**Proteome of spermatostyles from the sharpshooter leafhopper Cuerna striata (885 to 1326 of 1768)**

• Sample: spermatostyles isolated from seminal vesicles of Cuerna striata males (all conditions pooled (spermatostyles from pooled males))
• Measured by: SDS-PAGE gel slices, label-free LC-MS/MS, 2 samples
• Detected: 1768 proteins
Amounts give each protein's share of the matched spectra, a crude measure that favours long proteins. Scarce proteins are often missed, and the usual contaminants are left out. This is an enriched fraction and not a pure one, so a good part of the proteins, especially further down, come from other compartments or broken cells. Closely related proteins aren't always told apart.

• g.14506 – Uncharacterized protein	190 ppm
• g.7066 – Acetohydroxy-acid reductoisomerase	180 ppm
• g.6677 – Mitochondrial thiamine pyrophosphate carrier	180 ppm
• g.21657 – glutathione transferase	180 ppm
• g.18252 – RRM domain-containing protein	180 ppm
• g.7145 – CFA20 domain-containing protein	180 ppm
• g.24764 – Presequence protease, mitochondrial	180 ppm
• g.22256 – 3-hydroxyacyl-CoA dehydrogenase NAD binding domain-containing protein	180 ppm
• g.30733 – Uncharacterized protein	180 ppm
• g.45317 – Uncharacterized protein	180 ppm
• g.24703 – Uncharacterized protein	180 ppm
• g.35205 – Elongin-C	180 ppm
• g.33211 – acetyl-CoA C-acyltransferase	180 ppm
• g.30476 – Moesin/ezrin/radixin homolog 1	180 ppm
• g.9295 – GTP-binding nuclear protein	180 ppm
• g.9398 – Uncharacterized protein	180 ppm
• g.32371 – Histone H2A	180 ppm
• g.42096 – Isopropylmalate dehydrogenase-like domain-containing protein	180 ppm
• g.16695 – MYCBP-associated protein	180 ppm
• g.28028 – Uncharacterized protein	180 ppm
• g.30255 – Galactokinase	180 ppm
• g.14673 – ATP synthase subunit gamma	180 ppm
• g.30872 – Pyridine nucleotide-disulphide oxidoreductase dimerisation domain-containing protein	180 ppm
• g.5606 – Uncharacterized protein	180 ppm
• g.8999 – Apolipophorin-III	180 ppm
• g.19354 – hydroxyacylglutathione hydrolase	180 ppm
• g.36524 – Filamin	180 ppm
• g.9538 – Uncharacterized protein	180 ppm
• g.27275 – RRM domain-containing protein	180 ppm
• g.49915 – Sideroflexin	180 ppm
• g.12131 – Uncharacterized protein	180 ppm
• g.38094 – Uncharacterized protein	180 ppm
• g.24668 – Lipocalin/cytosolic fatty-acid binding domain-containing protein	180 ppm
• g.30735 – Uncharacterized protein	170 ppm
• g.11571 – Dynein heavy chain coiled coil stalk domain-containing protein	170 ppm
• g.37955 – Uncharacterized protein	170 ppm
• g.12930 – Uncharacterized protein	170 ppm
• g.41823 – Glycoside hydrolase family 38 N-terminal domain-containing protein	170 ppm
• g.24361 – ATP citrate synthase	170 ppm
• g.12057 – Uncharacterized protein	170 ppm
• g.36061 – Carboxypeptidase Q	170 ppm
• g.42335 – Alpha-carbonic anhydrase domain-containing protein	170 ppm
• g.35732 – acetate--CoA ligase	170 ppm
• g.34630 – Calponin-homology (CH) domain-containing protein	170 ppm
• g.43784 – Uncharacterized protein	170 ppm
• g.21836 – D-isomer specific 2-hydroxyacid dehydrogenase catalytic domain-containing protein	170 ppm
• g.31313 – Mitofilin	170 ppm
• g.14319 – Leukotriene A(4) hydrolase	170 ppm
• A0A1B6EMY6 – NAC-A/B domain-containing protein	170 ppm
• g.39280 – Glycoside hydrolase family 2 catalytic domain-containing protein	170 ppm
• g.17673 – 60S ribosomal protein L6	170 ppm
• g.30579 – Adenosylhomocysteinase	170 ppm
• g.42195 – Annexin	170 ppm
• g.16730 – Bifunctional purine biosynthesis protein ATIC	170 ppm
• g.18423 – Single domain-containing protein	170 ppm
• g.19458 – SHSP domain-containing protein	170 ppm
• g.12100 – Translationally-controlled tumor protein homolog	170 ppm
• g.27585 – Presequence protease, mitochondrial	170 ppm
• g.34512 – 6-phosphofructokinase	160 ppm
• g.41551 – Calpain-A	160 ppm
• g.16970 – Tctex1 domain-containing protein 2	160 ppm
• g.20558 – Uncharacterized protein	160 ppm
• g.38564 – Aspartate aminotransferase, mitochondrial	160 ppm
• g.22034 – Staphylococcal nuclease domain-containing protein 1	160 ppm
• g.31487 – Saccharopine dehydrogenase NADP binding domain-containing protein	160 ppm
• Ak2 – Adenylate kinase	160 ppm
• g.39097 – GPR158/179 extracellular domain-containing protein	160 ppm
• g.39769 – Lipoyl-binding domain-containing protein	160 ppm
• g.22085 – limulus clotting factor C	160 ppm
• g.33850 – Nicotinate phosphoribosyltransferase	160 ppm
• g.25009 – Pyridoxal kinase	160 ppm
• g.26761 – S-methyl-5'-thioadenosine phosphorylase	160 ppm
• g.18697 – NADP-dependent oxidoreductase domain-containing protein	160 ppm
• g.17143 – Hcy-binding domain-containing protein	160 ppm
• g.34568 – CHK kinase-like domain-containing protein	160 ppm
• g.40666 – Vinculin	160 ppm
• g.11086 – Small ribosomal subunit protein eS1	160 ppm
• g.12132 – Uncharacterized protein	160 ppm
• g.38283 – DE-cadherin	160 ppm
• g.40579 – non-specific serine/threonine protein kinase	160 ppm
• g.37986 – Peptidase M13 N-terminal domain-containing protein	160 ppm
• g.27940 – Aminopeptidase	160 ppm
• g.35391 – Band 7 domain-containing protein	160 ppm, found in 1 of 2
• g.19429 – Uncharacterized protein	160 ppm
• g.43172 – Glycerol-3-phosphate dehydrogenase	160 ppm
• g.29176 – Extended synaptotagmin-2	160 ppm
• g.1223 – Roadblock/LAMTOR2 domain-containing protein	160 ppm
• g.24418 – IQ motif and ubiquitin-like domain-containing protein	160 ppm
• g.27198 – alpha-glucosidase	160 ppm
• g.2421 – fumarate hydratase	160 ppm
• g.32683 – Band 7 domain-containing protein	160 ppm
• g.37977 – Peptidase M13 C-terminal domain-containing protein	150 ppm
• g.4900 – Uncharacterized protein	150 ppm
• g.31314 – Uncharacterized protein	150 ppm
• g.16741 – 60S ribosomal protein L7a	150 ppm
• g.21264 – Aminotransferase class V domain-containing protein	150 ppm
• g.39762 – succinate dehydrogenase	150 ppm
• g.13170 – Small ribosomal subunit protein uS9	150 ppm
• g.29661 – Uncharacterized protein	150 ppm
• g.27751 – Dolichyl-diphosphooligosaccharide--protein glycosyltransferase subunit 1	150 ppm
• g.14520 – Inositol oxygenase	150 ppm
• g.36764 – Peptidase A1 domain-containing protein	150 ppm
• g.29253 – Uncharacterized protein	150 ppm
• g.22405 – 26S proteasome regulatory subunit 7	150 ppm
• g.42833 – FAD-binding PCMH-type domain-containing protein	150 ppm
• g.26071 – Carboxylic ester hydrolase	150 ppm
• g.11487 – Ig-like domain-containing protein	150 ppm
• g.28463 – Uncharacterized protein	150 ppm
• g.24848 – Mitochondrial pyruvate carrier	150 ppm
• g.34451 – Calponin-homology (CH) domain-containing protein	150 ppm
• g.15966 – Uncharacterized protein	150 ppm
• g.12532 – Uncharacterized protein	150 ppm
• g.20343 – Ferritin	150 ppm
• g.832 – Dynein heavy chain tail domain-containing protein	150 ppm
• g.37488 – Cytochrome P450	150 ppm
• g.8822 – 60S ribosomal protein L13	140 ppm
• g.14269 – PCI domain-containing protein	140 ppm
• g.37960 – Transglutaminase-like domain-containing protein	140 ppm
• g.24244 – Elongation factor Tu	140 ppm
• g.33185 – Farnesoic acid O-methyl transferase domain-containing protein	140 ppm
• g.19841 – NAD(P)-binding domain-containing protein	140 ppm
• g.50116 – Uncharacterized protein	140 ppm
• g.23520 – AB hydrolase-1 domain-containing protein	140 ppm
• g.22182 – protein-serine/threonine phosphatase	140 ppm
• g.23747 – Ubiquitin carboxyl-terminal hydrolase	140 ppm
• g.21262 – phosphoserine transaminase	140 ppm
• g.43687 – Glycogen debranching enzyme	140 ppm, found in 1 of 2
• g.14571 – EF-hand domain-containing protein	140 ppm, found in 1 of 2
• g.14752 – Large ribosomal subunit protein uL4 C-terminal domain-containing protein	140 ppm
• g.18559 – small monomeric GTPase	140 ppm
• g.19825 – Prohibitin	140 ppm
• g.28155 – B30.2/SPRY domain-containing protein	140 ppm
• g.31493 – NADP-dependent oxidoreductase domain-containing protein	140 ppm
• g.38092 – Ketosynthase family 3 (KS3) domain-containing protein	140 ppm
• g.29301 – Glucose-6-phosphate 1-dehydrogenase	140 ppm
• g.16940 – Small ribosomal subunit protein uS4	140 ppm
• g.15032 – Guanylate kinase-like domain-containing protein	140 ppm
• g.19595 – V-type proton ATPase subunit E	140 ppm
• g.34088 – Peptidase M13 N-terminal domain-containing protein	140 ppm
• g.28449 – T-complex protein 1 subunit epsilon	140 ppm
• g.9884 – Peptidase S1 domain-containing protein	140 ppm
• g.10609 – Uncharacterized protein	140 ppm
• g.4456 – 40S ribosomal protein S14	140 ppm
• g.16809 – Uncharacterized protein	140 ppm
• g.13599 – V-type proton ATPase subunit a	140 ppm
• g.37938 – Serine hydroxymethyltransferase	140 ppm
• g.15113 – Major facilitator superfamily (MFS) profile domain-containing protein	140 ppm
• g.36661 – Peptidase C45 hydrolase domain-containing protein	140 ppm
• g.37490 – Cytochrome P450	140 ppm
• g.7483 – Dynein heavy chain tail domain-containing protein	140 ppm
• g.21626 – Uncharacterized protein	140 ppm
• g.15617 – Secreted protein	140 ppm
• g.21720 – DUF1731 domain-containing protein	140 ppm
• g.13782 – 60S ribosomal protein L3	140 ppm
• g.17969 – NADH dehydrogenase [ubiquinone] 1 beta subcomplex subunit 11, mitochondrial	140 ppm
• g.9764 – Ribosomal protein L15	140 ppm
• g.23087 – Probable 26S proteasome non-ATPase regulatory subunit 3	140 ppm
• g.27577 – 26S proteasome non-ATPase regulatory subunit 2	140 ppm
• g.29494 – 26S proteasome non-ATPase regulatory subunit 1	140 ppm
• g.32594 – Glucosidase II subunit alpha	140 ppm
• g.40093 – Carboxypeptidase	140 ppm
• g.28829 – Large ribosomal subunit protein uL23 N-terminal domain-containing protein	130 ppm
• g.32492 – Alpha-amylase	130 ppm
• g.21257 – Serpin domain-containing protein	130 ppm
• g.31467 – aldehyde dehydrogenase (NAD(+))	130 ppm
• g.33782 – GST N-terminal domain-containing protein	130 ppm
• g.39936 – Transferrin-like domain-containing protein	130 ppm
• g.14789 – Small ribosomal subunit protein uS5	130 ppm
• g.14244 – NADH dehydrogenase [ubiquinone] 1 beta subcomplex subunit 5, mitochondrial	130 ppm
• g.35192 – Large ribosomal subunit protein uL10	130 ppm
• g.23918 – Uncharacterized protein	130 ppm
• g.12211 – glutathione transferase	130 ppm
• g.10405 – Uncharacterized protein	130 ppm
• g.40789 – Farnesyl pyrophosphate synthase	130 ppm
• g.10864 – Letm1 RBD domain-containing protein	130 ppm
• g.16214 – Uncharacterized protein	130 ppm
• g.21923 – Peptidyl-prolyl cis-trans isomerase	130 ppm
• g.26293 – Aminopeptidase	130 ppm
• g.37677 – VWFA domain-containing protein	130 ppm
• g.21174 – 3-hydroxyacyl-CoA dehydrogenase type-2	130 ppm
• g.28641 – V-type proton ATPase subunit	130 ppm
• g.38079 – Malonyl-CoA:ACP transacylase (MAT) domain-containing protein	130 ppm
• g.30819 – Uncharacterized protein	130 ppm
• g.43779 – Uncharacterized protein	130 ppm
• g.21008 – Zinc finger CHCC-type domain-containing protein	130 ppm
• g.39245 – PPM-type phosphatase domain-containing protein	130 ppm
• g.1400 – Uncharacterized protein	130 ppm
• g.31216 – Pyrroline-5-carboxylate reductase	120 ppm
• g.25498 – NAD(P)H-hydrate epimerase	120 ppm
• g.39057 – Cathepsin L	120 ppm
• g.39422 – PDZ domain-containing protein	120 ppm
• g.31465 – Aldehyde dehydrogenase domain-containing protein	120 ppm
• g.33700 – Protein Malvolio	120 ppm
• g.15046 – PurE domain-containing protein	120 ppm
• g.18638 – GRAM domain-containing protein	120 ppm
• g.10277 – UBA domain-containing protein	120 ppm
• g.11281 – beta-N-acetylhexosaminidase	120 ppm
• g.19969 – Small ribosomal subunit protein RACK1	120 ppm
• g.42441 – Glycogen [starch] synthase	120 ppm
• g.20455 – Malic enzyme N-terminal domain-containing protein	120 ppm
• g.4202 – SHSP domain-containing protein	120 ppm
• g.39679 – UMP-CMP kinase	120 ppm
• g.13486 – 40S ribosomal protein S8	120 ppm
• g.27911 – Cullin family profile domain-containing protein	120 ppm
• g.21671 – Aminopeptidase P N-terminal domain-containing protein	120 ppm
• g.31184 – Uncharacterized protein	120 ppm
• g.37501 – Alpha-tubulin N-acetyltransferase	120 ppm
• g.40124 – STI1 domain-containing protein	120 ppm
• g.2994 – Uncharacterized protein	120 ppm
• g.33190 – Uncharacterized protein	120 ppm
• g.23762 – MD-2-related lipid-recognition domain-containing protein	120 ppm
• g.36525 – Filamin	120 ppm
• g.19474 – Peptidase M24 domain-containing protein	120 ppm
• g.21255 – Uncharacterized protein	120 ppm
• g.43805 – Vitellinogen open beta-sheet domain-containing protein	120 ppm
• g.27753 – Peroxisomal multifunctional enzyme type 2	120 ppm
• g.6567 – Fe-containing alcohol dehydrogenase-like C-terminal domain-containing protein	120 ppm
• g.28553 – N-acetylneuraminate lyase	120 ppm
• g.40246 – Uncharacterized protein	120 ppm, found in 1 of 2
• g.40960 – Phosphatidylinositol transfer protein N-terminal domain-containing protein	120 ppm
• g.38245 – Generative cell specific-1/HAP2 domain-containing protein	120 ppm
• g.22913 – Translation elongation factor EF1B beta/delta subunit guanine nucleotide exchange domain-containing protein	120 ppm
• g.34946 – Uncharacterized protein	120 ppm
• g.35122 – peptide-methionine (S)-S-oxide reductase	120 ppm
• g.42291 – Uncharacterized protein	120 ppm
• g.29833 – Rhodanese domain-containing protein	120 ppm
• g.23466 – Troponin T	110 ppm, found in 1 of 2
• g.42317 – Myosin motor domain-containing protein	110 ppm, found in 1 of 2
• g.7861 – Troponin T	110 ppm, found in 1 of 2
• g.16714 – Carboxylic ester hydrolase	110 ppm
• g.2060 – Large ribosomal subunit protein uL6	110 ppm
• g.38063 – Aminotransferase class I/classII large domain-containing protein	110 ppm
• g.27805 – Uncharacterized protein	110 ppm
• g.15493 – 6-phosphogluconolactonase	110 ppm
• g.40047 – EF-hand domain-containing protein	110 ppm
• g.32156 – Ubiquitin carboxyl-terminal hydrolase	110 ppm
• g.16266 – asparaginase	110 ppm
• g.39815 – Succinate--CoA ligase	110 ppm
• g.20969 – Chitin-binding type-2 domain-containing protein	110 ppm
• g.16701 – Acyl carrier protein	110 ppm
• g.28642 – V-type proton ATPase subunit	110 ppm
• g.24081 – Uncharacterized protein	110 ppm
• g.14596 – Large ribosomal subunit protein uL22	110 ppm
• g.35730 – acetate--CoA ligase	110 ppm
• g.29387 – Uncharacterized protein	110 ppm, found in 1 of 2
• g.38435 – EGF-like domain-containing protein	110 ppm, found in 1 of 2
• g.28221 – Class II aldolase/adducin N-terminal domain-containing protein	110 ppm
• g.30883 – Heat shock protein 60	110 ppm
• g.41832 – Electron transfer flavoprotein-ubiquinone oxidoreductase	110 ppm
• g.25014 – Heat shock protein 70	110 ppm
• g.34515 – Phosphofructokinase domain-containing protein	110 ppm
• g.30338 – Uncharacterized protein	110 ppm
• g.9887 – NADH dehydrogenase [ubiquinone] 1 beta subcomplex subunit 8, mitochondrial	110 ppm
• g.46452 – SHSP domain-containing protein	110 ppm
• g.24730 – Acid phosphatase	110 ppm
• g.39316 – Rho GDP-dissociation inhibitor 3	110 ppm
• g.27499 – Trichohyalin-plectin-homology domain-containing protein	110 ppm
• g.39558 – EF-hand domain-containing protein	110 ppm
• g.31389 – Short-chain specific acyl-CoA dehydrogenase, mitochondrial	110 ppm
• g.28454 – V-type proton ATPase subunit a	110 ppm
• g.44860 – Uncharacterized protein	110 ppm
• g.31867 – Dynein axonemal intermediate chain 4	110 ppm
• g.21521 – glutathione transferase	100 ppm
• g.22557 – Serpin domain-containing protein	100 ppm
• g.13424 – Uncharacterized protein	100 ppm
• g.39927 – Transferrin-like domain-containing protein	100 ppm
• g.38886 – Uncharacterized protein	100 ppm
• g.30095 – Glutamate--cysteine ligase	100 ppm
• g.38553 – Adenylate kinase active site lid domain-containing protein	100 ppm
• g.25045 – Peptidase M14 domain-containing protein	100 ppm
• g.39200 – Uncharacterized protein	100 ppm
• g.36469 – Desmoplakin SH3 domain-containing protein	100 ppm
• g.31979 – Saposin A-type domain-containing protein	100 ppm
• g.14772 – Nucleosome assembly protein 1-like 4	100 ppm, found in 1 of 2
• g.40550 – Uncharacterized protein	100 ppm, found in 1 of 2
• g.47476 – Ribosomal protein L19	99 ppm
• g.31393 – Glutathione S-transferase theta class 1	99 ppm
• g.31088 – Tumor protein D54	99 ppm
• g.48882 – SAM domain-containing protein	99 ppm
• g.27732 – Fatty acid desaturase domain-containing protein	99 ppm
• g.14466 – 60S ribosomal protein L11	99 ppm
• g.40601 – ATPase AAA-type core domain-containing protein	99 ppm
• g.17838 – Peptidase S1 domain-containing protein	99 ppm
• g.35237 – Tetraspanin	99 ppm
• g.22233 – Uncharacterized protein	99 ppm
• g.36518 – Calponin-homology (CH) domain-containing protein	98 ppm
• g.26285 – glutathione transferase	98 ppm
• g.42160 – Carboxypeptidase	98 ppm
• g.18924 – Secreted protein	98 ppm
• g.22234 – Uncharacterized protein	97 ppm
• g.35826 – Dolichyl-diphosphooligosaccharide--protein glycosyltransferase subunit 2	97 ppm
• g.38958 – EF-hand domain-containing protein	97 ppm
• g.25078 – Dolichyl-diphosphooligosaccharide--protein glycosyltransferase 48 kDa subunit	97 ppm
• g.15831 – PITH domain-containing protein	97 ppm
• g.9411 – Large ribosomal subunit protein eL28	97 ppm
• g.29026 – Alpha-galactosidase	96 ppm
• g.36018 – Uncharacterized protein	96 ppm
• g.8855 – Uncharacterized protein	96 ppm
• g.39512 – Calponin-homology (CH) domain-containing protein	96 ppm
• g.38311 – Uncharacterized protein	96 ppm
• g.22501 – 4-nitrophenylphosphatase	96 ppm
• g.37770 – 40S ribosomal protein S19	94 ppm
• g.15025 – Uncharacterized protein	93 ppm
• g.10680 – NADH dehydrogenase [ubiquinone] 1 beta subcomplex subunit 4	93 ppm
• g.8197 – Mitochondrial fission process protein 1	93 ppm
• g.18780 – Uncharacterized protein	93 ppm
• g.9390 – Thioredoxin	93 ppm
• g.39056 – Peptidase C1A papain C-terminal domain-containing protein	93 ppm
• g.31474 – Gelsolin-like domain-containing protein	93 ppm
• g.9782 – Coactosin-like protein	93 ppm
• g.28566 – Luciferin 4-monooxygenase	93 ppm
• g.26193 – Alcohol dehydrogenase-like C-terminal domain-containing protein	93 ppm
• g.31215 – Pyrroline-5-carboxylate reductase catalytic N-terminal domain-containing protein	93 ppm
• g.21309 – Cyclic nucleotide-binding domain-containing protein	93 ppm
• g.25869 – RNA helicase	93 ppm
• g.32894 – Prolyl endopeptidase	93 ppm
• g.32395 – Delta(3,5)-Delta(2,4)-dienoyl-CoA isomerase, mitochondrial	93 ppm, found in 1 of 2
• g.30425 – lactoylglutathione lyase	93 ppm, found in 1 of 2
• g.27910 – Cullin family profile domain-containing protein	91 ppm
• g.16278 – GH18 domain-containing protein	91 ppm
• g.9094 – Lipocalin/cytosolic fatty-acid binding domain-containing protein	91 ppm
• g.21191 – SHSP domain-containing protein	91 ppm
• g.26626 – Large ribosomal subunit protein uL13	91 ppm
• g.21448 – E2 ubiquitin-conjugating enzyme	91 ppm
• g.18326 – Uncharacterized protein	91 ppm
• g.16871 – Large ribosomal subunit protein uL18	90 ppm
• g.40420 – Glutamine amidotransferase type-2 domain-containing protein	90 ppm
• g.12561 – Peptidase C1A papain C-terminal domain-containing protein	90 ppm
• g.20965 – Galactose-1-phosphate uridylyltransferase	90 ppm
• g.18843 – Macro domain-containing protein	90 ppm
• g.34268 – P-type Ca(2+) transporter	88 ppm
• g.18664 – Methyltransferase type 11 domain-containing protein	88 ppm
• g.19335 – EF-hand domain-containing protein	88 ppm
• g.29077 – Reticulon-like protein	88 ppm
• g.14275 – Translation elongation factor EF1B beta/delta subunit guanine nucleotide exchange domain-containing protein	88 ppm
• g.19990 – Aminoacyl-transfer RNA synthetases class-II family profile domain-containing protein	88 ppm
• g.23518 – Ras-like GTP-binding protein Rho1	88 ppm
• g.16785 – Uncharacterized protein	88 ppm
• g.39768 – Biotin carboxylation domain-containing protein	88 ppm
• g.38239 – Uncharacterized protein	88 ppm
• g.24828 – Uncharacterized protein	88 ppm
• g.22315 – Large ribosomal subunit protein uL1	88 ppm
• g.28446 – transketolase	88 ppm
• g.23478 – Endonuclease/exonuclease/phosphatase domain-containing protein	88 ppm
• g.8279 – Uncharacterized protein	85 ppm
• g.23615 – CHK kinase-like domain-containing protein	85 ppm
• g.17641 – CHK kinase-like domain-containing protein	85 ppm
• g.10263 – Large ribosomal subunit protein eL18	85 ppm
• g.13280 – Uncharacterized protein	85 ppm
• g.29756 – alkaline phosphatase	85 ppm
• g.27850 – Uncharacterized protein	85 ppm
• g.32645 – Beta-glucosidase	85 ppm
• g.22801 – (S)-3-amino-2-methylpropionate transaminase	85 ppm
• g.9674 – Peptidase M13 N-terminal domain-containing protein	85 ppm
• g.16745 – VWFD domain-containing protein	84 ppm, found in 1 of 2
• g.37611 – Stress-induced-phosphoprotein 1	84 ppm, found in 1 of 2
• g.15190 – Proton-coupled zinc antiporter SLC30A9, mitochondrial	82 ppm
• g.23558 – J domain-containing protein	82 ppm
• g.21319 – Cilia- and flagella-associated protein 99	82 ppm
• g.11428 – Protein-L-isoaspartate(D-aspartate) O-methyltransferase	82 ppm
• g.16033 – Phosphatidylinositol transfer protein N-terminal domain-containing protein	82 ppm
• g.25113 – Uridine 5'-monophosphate synthase	82 ppm
• g.34424 – Low molecular weight phosphotyrosine protein phosphatase	82 ppm
• g.38060 – kynurenine--oxoglutarate transaminase	82 ppm
• g.13955 – Peptidase S1 domain-containing protein	82 ppm
• g.14287 – Thymosin beta	82 ppm
• g.17760 – V-type proton ATPase subunit F	82 ppm
• g.9438 – Nucleoplasmin core domain-containing protein	82 ppm
• g.20820 – Carboxylic ester hydrolase	82 ppm
• g.13105 – CHCH domain-containing protein	82 ppm
• g.39666 – Uncharacterized protein	82 ppm
• g.42648 – N-acyl-aliphatic-L-amino acid amidohydrolase	82 ppm
• g.24553 – Kinesin-like protein	80 ppm
• g.14708 – Phosphatidylinositol-3-phosphatase SAC1	80 ppm
• g.30434 – Major facilitator superfamily (MFS) profile domain-containing protein	79 ppm
• g.6510 – Uncharacterized protein	79 ppm
• g.31590 – Sterol carrier protein 2	79 ppm
• g.10954 – Gamma-interferon-inducible lysosomal thiol reductase	79 ppm
• g.28696 – Tubulin alpha chain	79 ppm
• g.42385 – Thiolase N-terminal domain-containing protein	79 ppm
• g.16928 – Thioredoxin domain-containing protein 17	79 ppm
• g.22123 – Uncharacterized protein	79 ppm
• g.20533 – Uncharacterized protein	79 ppm
• g.19655 – Proteasomal ubiquitin receptor ADRM1 homolog	79 ppm
• g.20232 – Uncharacterized protein	79 ppm
• g.13905 – Spermatogenesis-associated protein 17	79 ppm
• g.32874 – Dicarbonyl/L-xylulose reductase	79 ppm
• g.13190 – Calcium-transporting ATPase	79 ppm
• g.26048 – UBC core domain-containing protein	79 ppm
• g.8590 – Vitellogenin domain-containing protein	77 ppm
• g.18045 – RIIa domain-containing protein	77 ppm
• g.27317 – Uncharacterized protein	77 ppm
• g.22128 – Cytochrome c oxidase subunit 4	77 ppm
• g.372 – Small ribosomal subunit protein uS15	77 ppm
• g.45210 – Uncharacterized protein	77 ppm
• g.20828 – UBA domain-containing protein	77 ppm
• g.21428 – Transcription factor BTF3	77 ppm
• g.17049 – Uncharacterized protein	77 ppm
• g.21048 – ATP-dependent (S)-NAD(P)H-hydrate dehydratase	77 ppm
• g.5721 – Uncharacterized protein	77 ppm
• g.16171 – NAD(P)-binding domain-containing protein	77 ppm
• g.7719 – Enoyl-CoA hydratase domain-containing protein 3, mitochondrial	77 ppm
• g.11495 – Abnormal spindle-like microcephaly-associated protein ASH domain-containing protein	77 ppm
• g.20544 – K Homology domain-containing protein	77 ppm
• g.20464 – Large ribosomal subunit protein uL14	77 ppm
• g.12591 – Uncharacterized protein	76 ppm, found in 1 of 2
• g.37336 – VWFC domain-containing protein	76 ppm, found in 1 of 2
• g.23473 – PKD/REJ-like domain-containing protein	76 ppm, found in 1 of 2
• g.19859 – Protein FAM136A	76 ppm, found in 1 of 2
• g.49794 – AAA+ ATPase domain-containing protein	74 ppm
• g.8921 – Uncharacterized protein	74 ppm
• g.24508 – Uncharacterized protein	74 ppm
• g.8763 – EF-hand domain-containing protein	74 ppm
• g.20529 – Serine protease HTRA2, mitochondrial	74 ppm
• g.15063 – Arrestin C-terminal-like domain-containing protein	74 ppm
• g.7160 – AAA+ ATPase domain-containing protein	74 ppm
• g.28259 – V-SNARE coiled-coil homology domain-containing protein	74 ppm
• g.10851 – Band 7 domain-containing protein	74 ppm
• g.8834 – cAMP-dependent protein kinase	74 ppm
• g.10702 – Uncharacterized protein	74 ppm
• g.40942 – DUF1907 domain-containing protein	73 ppm
• g.25481 – NADP-dependent oxidoreductase domain-containing protein	73 ppm
• g.26381 – 60S ribosomal protein L18a	73 ppm
• g.13299 – 1-Cys peroxiredoxin	73 ppm
• g.14674 – Sorting nexin-3	73 ppm
• g.21412 – Regucalcin	73 ppm
• g.42334 – Myosin motor domain-containing protein	71 ppm, found in 1 of 2
• g.7484 – Dynein heavy chain linker domain-containing protein	71 ppm, found in 1 of 2
• g.40390 – Enoyl reductase (ER) domain-containing protein	71 ppm, found in 1 of 2
• g.6434 – Dynein heavy chain linker domain-containing protein	71 ppm, found in 1 of 2
• g.3114 – Dynein heavy chain C-terminal domain-containing protein	71 ppm, found in 1 of 2
• g.27803 – Uncharacterized protein	71 ppm
• g.13810 – Band 7 domain-containing protein	71 ppm
• g.23488 – Uncharacterized protein	71 ppm
• g.12299 – Uncharacterized protein	71 ppm
• g.24319 – Peptidase M12B domain-containing protein	71 ppm
• g.43128 – Aspartate--tRNA ligase, cytoplasmic	71 ppm
• g.24313 – Uncharacterized protein	71 ppm
• g.13434 – Large ribosomal subunit protein uL16	71 ppm
• g.29021 – Protein phosphatase PP2A regulatory subunit A	71 ppm
• g.38143 – ubiquitinyl hydrolase 1	71 ppm
• g.14750 – 60S ribosomal protein L4 C-terminal domain-containing protein	71 ppm